**PADG_04440 – 14_3_3 domain-containing protein in Paracoccidioides brasiliensis**

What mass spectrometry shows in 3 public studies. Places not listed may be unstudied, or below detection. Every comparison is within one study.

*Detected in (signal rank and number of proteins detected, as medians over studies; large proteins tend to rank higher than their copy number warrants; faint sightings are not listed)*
yeast cells; #33 of 1200 (1 study)
cultured cells; #36 of 1000 (2 studies, 35 to 36)

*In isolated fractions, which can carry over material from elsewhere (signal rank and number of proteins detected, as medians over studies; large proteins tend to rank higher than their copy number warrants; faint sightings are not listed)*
cultured cells, extracellular vesicles; #25 of 660 (1 study)